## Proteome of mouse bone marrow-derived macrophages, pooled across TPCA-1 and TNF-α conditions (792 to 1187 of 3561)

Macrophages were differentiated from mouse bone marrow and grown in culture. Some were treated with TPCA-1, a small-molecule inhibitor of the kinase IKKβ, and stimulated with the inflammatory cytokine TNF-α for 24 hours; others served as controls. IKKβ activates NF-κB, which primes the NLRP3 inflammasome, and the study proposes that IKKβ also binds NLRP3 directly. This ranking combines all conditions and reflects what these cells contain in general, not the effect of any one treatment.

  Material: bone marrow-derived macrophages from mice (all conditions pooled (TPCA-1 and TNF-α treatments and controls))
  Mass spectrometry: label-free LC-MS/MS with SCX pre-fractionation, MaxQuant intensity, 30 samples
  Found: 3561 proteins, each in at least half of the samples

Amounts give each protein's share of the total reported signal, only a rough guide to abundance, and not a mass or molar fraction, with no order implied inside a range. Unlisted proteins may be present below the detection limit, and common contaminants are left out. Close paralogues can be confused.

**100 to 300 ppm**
gene_name	description
Abr	Active breakpoint cluster region-related protein
Acadsb	Short/branched chain specific acyl-CoA dehydrogenase, mitochondrial
Acsl1	Long-chain-fatty-acid--CoA ligase 1
Alcam	CD166 antigen
Aldh3b1	Aldehyde dehydrogenase family 3 member B1
Arhgef2	Rho guanine nucleotide exchange factor 2
Ass1	Argininosuccinate synthase
C1qc	Complement C1q subcomponent subunit C
Cand1	Cullin-associated NEDD8-dissociated protein 1
Capza1	F-actin-capping protein subunit alpha
Casp1	Caspase-1
Ccdc93	Coiled-coil domain-containing protein 93
Cd47	Leukocyte surface antigen CD47
Celf2	CUGBP Elav-like family member 2
Chchd3	MICOS complex subunit Mic19
Cltb	Clathrin light chain B
Cnpy2	Protein canopy homolog 2
Cox7a2	Cytochrome c oxidase subunit 7A2, mitochondrial
Csde1	Cold shock domain-containing protein E1
Csf1r	Macrophage colony-stimulating factor 1 receptor
Ctbs	Di-N-acetylchitobiase
Cyb5r1	NADH-cytochrome b5 reductase 1
Dctn1	Dynactin subunit 1
Ddost	Dolichyl-diphosphooligosaccharide--protein glycosyltransferase 48 kDa subunit
Dhx15	ATP-dependent RNA helicase DHX15
Dusp3	Dual specificity protein phosphatase 3
Eif3b	Eukaryotic translation initiation factor 3 subunit B
Eif3c	Eukaryotic translation initiation factor 3 subunit C
Eif3j1/Eif3j2	Eukaryotic translation initiation factor 3 subunit J-A
Etfdh	Electron transfer flavoprotein-ubiquinone oxidoreductase, mitochondrial
Fam136a	Protein FAM136A
Farsb	Phenylalanine--tRNA ligase beta subunit
Fcgr1	High affinity immunoglobulin gamma Fc receptor I
Fkbp15	FK506-binding protein 15
Flii	Protein flightless-1 homolog
Gspt1/Gspt2	Eukaryotic peptide chain release factor GTP-binding subunit ERF3A
Hck	Tyrosine-protein kinase HCK
Hdlbp	Vigilin
Icam1	Intercellular adhesion molecule 1
Ifi204	Interferon-activable protein 204
Ilf3	Interleukin enhancer-binding factor 3
Itgal	Integrin alpha-L
Kcnab2	Voltage-gated potassium channel subunit beta-2
Lmnb2	Lamin-B2
Mecr	Enoyl-[acyl-carrier-protein] reductase, mitochondrial
Mgst1	Microsomal glutathione S-transferase 1
Mpo	Myeloperoxidase
Msr1	Macrophage scavenger receptor types I and II
Mtco2	Cytochrome c oxidase subunit 2
Mtpn	Myotrophin
Mydgf	Myeloid-derived growth factor
Naca	Nascent polypeptide-associated complex subunit alpha, muscle-specific form
Napg	Gamma-soluble NSF attachment protein
Ndufa10	NADH dehydrogenase [ubiquinone] 1 alpha subcomplex subunit 10, mitochondrial
Ndufb10	NADH dehydrogenase [ubiquinone] 1 beta subcomplex subunit 10
Nfs1	Cysteine desulfurase
Nipsnap2	Protein NipSnap homolog 2
Nop2	28S rRNA (cytosine-C(5))-methyltransferase
Opa1	Dynamin-like GTPase OPA1, mitochondrial
Pccb	Propionyl-CoA carboxylase beta chain, mitochondrial
Pck2	Phosphoenolpyruvate carboxykinase [GTP], mitochondrial
Pgls	6-phosphogluconolactonase
Pik3ap1	Phosphoinositide 3-kinase adapter protein 1
Ppt1	Palmitoyl-protein thioesterase 1
Psmc4	26S proteasome regulatory subunit 6B
Psmd14	26S proteasome non-ATPase regulatory subunit 14
Psmd3	26S proteasome non-ATPase regulatory subunit 3
Psmd4	26S proteasome non-ATPase regulatory subunit 4
Ptges3	Prostaglandin E synthase 3
Ptk2b	Protein-tyrosine kinase 2-beta
Pycr2	Pyrroline-5-carboxylate reductase 2
Qdpr	Dihydropteridine reductase
Qki	KH domain-containing RNA-binding protein QKI
Rab21	Ras-related protein Rab-21
Rab8b	Ras-related protein Rab-8B
Rac1/Rac3	Ras-related C3 botulinum toxin substrate 1
Rad23b	UV excision repair protein RAD23 homolog B
Rbbp4	Histone-binding protein RBBP4
Reep5	Receptor expression-enhancing protein
Rpl21	Large ribosomal subunit protein eL21
Rpl36	Large ribosomal subunit protein eL36
Rpn2	Dolichyl-diphosphooligosaccharide--protein glycosyltransferase subunit 2
Rps17	Small ribosomal subunit protein eS17
Rragc	Ras-related GTP-binding protein C
Rtcb	RNA-splicing ligase RtcB homolog
S100a13	Protein S100-A13
Sf3a1	Splicing factor 3A subunit 1
Skap2	Src kinase-associated phosphoprotein 2
Snx6	Sorting nexin-6
Srprb	Signal recognition particle receptor subunit beta
Srrt	Serrate RNA effector molecule homolog
Suclg2	Succinate--CoA ligase [GDP-forming] subunit beta, mitochondrial
Tbcb	Tubulin-folding cofactor B
Timm9	Mitochondrial import inner membrane translocase subunit Tim9
Tmed9	Transmembrane emp24 domain-containing protein 9
Twf2	Twinfilin-2
Txndc17	Thioredoxin domain-containing protein 17
Txnl1	Thioredoxin-like protein 1
Ube2l3	Ubiquitin-conjugating enzyme E2 L3
Ube2m	NEDD8-conjugating enzyme Ubc12
Ube2n	Ubiquitin-conjugating enzyme E2 N
Ufl1	E3 UFM1-protein ligase 1
Vps4b	Vacuolar protein sorting-associated protein 4B
Vwa8	von Willebrand factor A domain-containing protein 8
Xdh	Xanthine dehydrogenase/oxidase

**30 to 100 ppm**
gene_name	protein
Abhd12	Lysophosphatidylserine lipase ABHD12
Abraxas2	BRISC complex subunit Abraxas 2
Acad9	Complex I assembly factor ACAD9, mitochondrial
Actbl2	Beta-actin-like protein 2
Actn1	Alpha-actinin-1
Actr1a	Alpha-centractin
Afg3l2	Mitochondrial inner membrane m-AAA protease component AFG3L2
Ahcyl2	Putative adenosylhomocysteinase 3
Ahsa1	Activator of 90 kDa heat shock protein ATPase homolog 1
Akap9	A-kinase anchor protein 9
Aldh18a1	Delta-1-pyrroline-5-carboxylate synthase
Aldh1b1	Aldehyde dehydrogenase X, mitochondrial
Aldh3a2	Aldehyde dehydrogenase family 3 member A2
Aldh4a1	Delta-1-pyrroline-5-carboxylate dehydrogenase, mitochondrial
Aldh6a1	Methylmalonate-semialdehyde/malonate-semialdehyde dehydrogenase [acylating], mitochondrial
Alyref/Alyref2	THO complex subunit 4
Amdhd2	N-acetylglucosamine-6-phosphate deacetylase
Ankrd50	Ankyrin repeat domain 50
Anp32b	Acidic leucine-rich nuclear phosphoprotein 32 family member B
Aoah	Acyloxyacyl hydrolase
Ap1m1	AP-1 complex subunit mu-1
Ap3m1	AP-3 complex subunit mu-1
Api5	Apoptosis inhibitor 5
Apmap	Adipocyte plasma membrane-associated protein
Apobr	Apolipoprotein B receptor
Arhgap1	Rho GTPase-activating protein 1
Arhgap17	Rho GTPase-activating protein 17
Arhgap45	Rho GTPase-activating protein 45
Arhgef1	Rho guanine nucleotide exchange factor 1
Arhgef7	Rho guanine nucleotide exchange factor 7
Arrb1	Beta-arrestin-1
Arsa	Arylsulfatase A
Asl	Argininosuccinate lyase
Atp1a3	Sodium/potassium-transporting ATPase subunit alpha-3
Atp5mg	ATP synthase F(0) complex subunit g, mitochondrial
Atp6v0d2	V-type proton ATPase subunit d 2
Bax	Apoptosis regulator BAX
Bin1	Myc box-dependent-interacting protein 1
Blmh	Bleomycin hydrolase
Bphl	Serine hydrolase BPHL
Bub3	Mitotic checkpoint protein BUB3
C1qb	Complement C1q subcomponent subunit B
Cacybp	Calcyclin-binding protein
Cars1	Cysteine--tRNA ligase, cytoplasmic
Cbr1	Carbonyl reductase [NADPH] 1
Cbr2	Carbonyl reductase [NADPH] 2
Cbx3	Chromobox protein homolog 3
Ccar2	Cell cycle and apoptosis regulator protein 2
Cd44	CD44 antigen
Cdc37	Hsp90 co-chaperone Cdc37
Clint1	Clathrin interactor 1
Clip1	CAP-Gly domain-containing linker protein 1
Clpp	ATP-dependent Clp protease proteolytic subunit, mitochondrial
Cnpy3	Protein canopy homolog 3
Cnrip1	CB1 cannabinoid receptor-interacting protein 1
Comt	Catechol O-methyltransferase
Copb1	Coatomer subunit beta
Copg1	Coatomer subunit gamma-1
Cops4	COP9 signalosome complex subunit 4
Cox17	Cytochrome c oxidase copper chaperone
Cpne3	Copine-3
Cr1l	Complement component receptor 1-like protein
Creld2	Protein disulfide isomerase Creld2
Ctbp1	C-terminal-binding protein 1
Ctsg	Cathepsin G
Cyba	Cytochrome b-245 light chain
Cyc1	Cytochrome c1, heme protein, mitochondrial
Dbi	Acyl-CoA-binding protein
Dbnl	Drebrin-like protein
Dbt	Lipoamide acyltransferase component of branched-chain alpha-keto acid dehydrogenase complex, mitochondrial
Dctn2	Dynactin subunit 2
Dctn3	Dynactin subunit 3
Ddx1	ATP-dependent RNA helicase DDX1
Decr1	2,4-dienoyl-CoA reductase [(3E)-enoyl-CoA-producing], mitochondrial
Dglucy	D-glutamate cyclase, mitochondrial
Dhrs4	Dehydrogenase/reductase SDR family member 4
Dhrs7	Dehydrogenase/reductase SDR family member 7
Diaph1	Protein diaphanous homolog 1
Dnaja1	DnaJ homolog subfamily A member 1
Dock10	Dedicator of cytokinesis protein 10
Dock8	Dedicator of cytokinesis protein 8
Dpp3	Dipeptidyl peptidase 3
Dynll1	Dynein light chain 1, cytoplasmic
Ear1	Eosinophil cationic protein 1
Ear2	Eosinophil cationic protein 2
Ech1	Delta(3,5)-Delta(2,4)-dienoyl-CoA isomerase, mitochondrial
Eef1b	Elongation factor 1-beta
Eif2s2	Eukaryotic translation initiation factor 2 subunit 2
Eif3d	Eukaryotic translation initiation factor 3 subunit D
Eif3e	Eukaryotic translation initiation factor 3 subunit E
Eif3f	Eukaryotic translation initiation factor 3 subunit F
Eif3h	Eukaryotic translation initiation factor 3 subunit H
Eif4b	Eukaryotic translation initiation factor 4B
Eif4e	Eukaryotic translation initiation factor 4E
Eif4g1	Eukaryotic translation initiation factor 4 gamma 1
Eif4g2	Eukaryotic translation initiation factor 4 gamma 2
Eif5b	Eukaryotic translation initiation factor 5B
Emb	Embigin
Emc8	ER membrane protein complex subunit 8
Entpd1	Ectonucleoside triphosphate diphosphohydrolase 1
Etf1	Eukaryotic peptide chain release factor subunit 1
Ethe1	Persulfide dioxygenase ETHE1, mitochondrial
Evl	Ena/VASP-like protein
F13a1	Coagulation factor XIII A chain
FAM120A	Constitutive coactivator of PPAR-gamma-like protein 1
Fbl	rRNA 2'-O-methyltransferase fibrillarin
Fdps	Farnesyl pyrophosphate synthase
Fis1	Mitochondrial fission 1 protein
Fkbp4	Peptidyl-prolyl cis-trans isomerase FKBP4
Fkbp8	Peptidyl-prolyl cis-trans isomerase FKBP8
Flot1	Flotillin-1
Fnbp1	Formin-binding protein 1
Fubp1	Far upstream element-binding protein 1
Fxr1	RNA-binding protein FXR1
Gart	Trifunctional purine biosynthetic protein adenosine-3
Gcc2	GRIP and coiled-coil domain-containing protein 2
Gclm	Glutamate--cysteine ligase regulatory subunit
Gnai3	Guanine nucleotide-binding protein G(i) subunit alpha-3
Gnas	Guanine nucleotide-binding protein G(s) subunit alpha isoforms short
Gng5	Guanine nucleotide-binding protein G(I)/G(S)/G(O) subunit gamma-5
Golga2	Golgin subfamily A member 2
Golga4	Golgin subfamily A member 4
Grpel1	GrpE protein homolog 1, mitochondrial
Gvin1	Interferon-induced very large GTPase 1
H1-0	Histone H1.0
Hars1	Histidine--tRNA ligase, cytoplasmic
Hcfc1	Host cell factor 1
Hdgf	Hepatoma-derived growth factor
Hibch	3-hydroxyisobutyryl-CoA hydrolase, mitochondrial
Hnrnpdl	Heterogeneous nuclear ribonucleoprotein D-like
Hnrnpr	Heterogeneous nuclear ribonucleoprotein Q
Hsd17b8	(3R)-3-hydroxyacyl-CoA dehydrogenase
Htatip2	Protein HTATIP2
Iars1	Isoleucine--tRNA ligase, cytoplasmic
Iars2	Isoleucine--tRNA ligase, mitochondrial
Ifit3	Interferon-induced protein with tetratricopeptide repeats 3
Impdh2	Inosine-5'-monophosphate dehydrogenase 2
Itga6	Integrin alpha-6
Kif13b	Kinesin-like protein
Ktn1	Kinectin
Lactb	Serine beta-lactamase-like protein LACTB, mitochondrial
Lamtor5	Ragulator complex protein LAMTOR5
Lars1	Leucine--tRNA ligase, cytoplasmic
Lbr	Delta(14)-sterol reductase LBR
Letm1	Mitochondrial proton/calcium exchanger protein
Lima1	LIM domain and actin-binding protein 1
Lrrc25	Leucine-rich repeat-containing protein 25
Lta4h	Leukotriene A-4 hydrolase
Ly9	T-lymphocyte surface antigen Ly-9
Lypla2	Acyl-protein thioesterase 2
Mbnl2	Muscleblind-like protein 2
Mia3	Transport and Golgi organization protein 1 homolog
Mta2	Metastasis-associated protein MTA2
Mtap	S-methyl-5'-thioadenosine phosphorylase
Mthfs	5-formyltetrahydrofolate cyclo-ligase
Myl12a	Myosin, light chain 12A, regulatory, non-sarcomeric
Myo18a	Unconventional myosin-XVIIIa
Nap1l4	Nucleosome assembly protein 1-like 4
Nars1	Asparagine--tRNA ligase, cytoplasmic
Naxe	NAD(P)H-hydrate epimerase
Ncf4	Neutrophil cytosol factor 4
Ndufa6	NADH dehydrogenase [ubiquinone] 1 alpha subcomplex subunit 6
Ndufa8	NADH dehydrogenase [ubiquinone] 1 alpha subcomplex subunit 8
Ndufv1	NADH dehydrogenase [ubiquinone] flavoprotein 1, mitochondrial
Nenf	Neudesin
Nherf1	Na(+)/H(+) exchange regulatory cofactor NHE-RF1
Niban1	Protein Niban 1
Nln	Neurolysin, mitochondrial
Nmt1	Glycylpeptide N-tetradecanoyltransferase 1
Nomo1	BOS complex subunit NOMO1
Nop58	Nucleolar protein 58
Npepps	Puromycin-sensitive aminopeptidase
Nucb2	Nucleobindin-2
Nudc	Nuclear migration protein nudC
Nup155	Nuclear pore complex protein Nup155
Oas1a	2'-5'-oligoadenylate synthase 1A
Ola1	Obg-like ATPase 1
P4ha1	Prolyl 4-hydroxylase subunit alpha-1
Pak2	Serine/threonine-protein kinase PAK 2
Parp1	Poly [ADP-ribose] polymerase 1
Parp14	Protein mono-ADP-ribosyltransferase PARP14
Pdhx	Pyruvate dehydrogenase protein X component, mitochondrial
Pfkp	ATP-dependent 6-phosphofructokinase, platelet type
Pgam2	Phosphoglycerate mutase 2
Pgam5	Serine/threonine-protein phosphatase PGAM5, mitochondrial
Pgm1	Phosphoglucomutase-1
Phf5a	PHD finger-like domain-containing protein 5A
Pi4k2a	Phosphatidylinositol 4-kinase type 2-alpha
Pip4k2a	Phosphatidylinositol 5-phosphate 4-kinase type-2 alpha
Plin2	Perilipin-2
Plin3	Perilipin-3
Pmm2	Phosphomannomutase 2
Pnkp	Bifunctional polynucleotide phosphatase/kinase
Pon3	Serum paraoxonase/lactonase 3
Ppfibp2	Liprin-beta-2
Ppp2r2a	Serine/threonine-protein phosphatase 2A 55 kDa regulatory subunit B alpha isoform
Ppp3ca	Protein phosphatase 3 catalytic subunit alpha
Prkacb	cAMP-dependent protein kinase catalytic subunit beta
Prkcd	Protein kinase C delta type
Prmt1	Protein arginine N-methyltransferase 1
Prpf40a	Pre-mRNA-processing factor 40 homolog A
Psat1	Phosphoserine aminotransferase
Psmb3	Proteasome subunit beta type-3
Psmb7	Proteasome subunit beta type-7
Psmd12	26S proteasome non-ATPase regulatory subunit 12
Psmd7	26S proteasome non-ATPase regulatory subunit 7
Ptgr1	Prostaglandin reductase 1
Pttg1ip	Pituitary tumor-transforming gene 1 protein-interacting protein
Pygl	Glycogen phosphorylase, liver form
Rab10	Ras-related protein Rab-10
Rab1b	Ras-related protein Rab-1B
Rab32	Ras-related protein Rab-32
Rab35	Ras-related protein Rab-35
Rap1gds1	Rap1 GTPase-GDP dissociation stimulator 1
Rbm14	RNA-binding protein 14
Rbm8a	RNA-binding protein 8A
Rdh11	Retinol dehydrogenase 11
Rexo2	Oligoribonuclease, mitochondrial
Rpl10/Rpl10l	Large ribosomal subunit protein uL16
Rpl34	Large ribosomal subunit protein eL34
Rpl35a	Large ribosomal subunit protein eL33
Rpl38	Large ribosomal subunit protein eL38
Rpl9	Large ribosomal subunit protein uL6
Rps10	Small ribosomal subunit protein eS10
Rps5	Small ribosomal subunit protein uS7
Rps6ka3	Ribosomal protein S6 kinase alpha-3
Rsl1d1	Ribosomal L1 domain-containing protein 1
Rtn3	Reticulon-3
Rufy1	RUN and FYVE domain-containing protein 1
Ruvbl1	RuvB-like 1
Sbds	Ribosome maturation protein SBDS
Scamp3	Secretory carrier-associated membrane protein 3
Scfd1	Sec1 family domain-containing protein 1
Sdcbp	Syntenin-1
Sec23b	Protein transport protein Sec23B
Sec31a	Protein transport protein Sec31A
Sec62	Translocation protein SEC62
Set	Protein SET
Sf3a3	Splicing factor 3A subunit 3
Sfxn3	Sideroflexin-3
Sh3gl1	Endophilin-A2
Shtn1	Shootin-1
Siae	Sialate O-acetylesterase
Sirt2	NAD-dependent protein deacetylase sirtuin-2
Slc25a1	Tricarboxylate transport protein, mitochondrial
Slc25a11	Mitochondrial 2-oxoglutarate/malate carrier protein
Smarca5	SWI/SNF-related matrix-associated actin-dependent regulator of chromatin subfamily A member 5
Smarcc2	SWI/SNF complex subunit SMARCC2
Smc3	Structural maintenance of chromosomes protein 3
Snap23	Synaptosomal-associated protein 23
Snrpa1	U2 small nuclear ribonucleoprotein A'
Snx12	Sorting nexin-12
Son	Protein SON
Spcs2	Signal peptidase complex subunit 2
Spcs3	Signal peptidase complex subunit 3
Srgap2	SLIT-ROBO Rho GTPase-activating protein 2
Srrm2	Serine/arginine repetitive matrix protein 2
Ssbp1	Single-stranded DNA-binding protein, mitochondrial
Stoml2	Stomatin-like protein 2, mitochondrial
Stx4	Syntaxin-4
Stxbp2	Syntaxin-binding protein 2
Tap2	Antigen peptide transporter 2
Tapbp	Tapasin
Tecr	Very-long-chain enoyl-CoA reductase
Timm44	Mitochondrial import inner membrane translocase subunit TIM44
Timm50	Mitochondrial import inner membrane translocase subunit TIM50
Timm8b	Mitochondrial import inner membrane translocase subunit Tim8 B
Tmem106a	Transmembrane protein 106A
Tmx3	Protein disulfide-isomerase TMX3
Tomm40	Mitochondrial import receptor subunit TOM40 homolog
Top2b	DNA topoisomerase 2-beta
Tor1aip1	Torsin-1A-interacting protein 1
Tpd52l2	Tumor protein D54
Tpm1	Tropomyosin 1, alpha
Trafd1	TRAF-type zinc finger domain-containing protein 1
Trex1	Three-prime repair exonuclease 1
Trim14	Tripartite motif-containing protein 14
Trpv2	Transient receptor potential cation channel subfamily V member 2
Tsfm	Elongation factor Ts, mitochondrial
Ugp2	UTP--glucose-1-phosphate uridylyltransferase
Ugt1a7	UDP-glucuronosyltransferase 1A7
Upf1	Regulator of nonsense transcripts 1
Usp14	Ubiquitin carboxyl-terminal hydrolase 14
Usp9x	Ubiquitin carboxyl-terminal hydrolase 9X
Vac14	Protein VAC14 homolog
Vars1	Valine--tRNA ligase
Vps16	Vacuolar protein sorting-associated protein 16 homolog
Vti1b	Vesicle transport through interaction with t-SNAREs homolog 1B
Wasf2	Actin-binding protein WASF2
Xpnpep1	Xaa-Pro aminopeptidase 1
Zmpste24	CAAX prenyl protease 1 homolog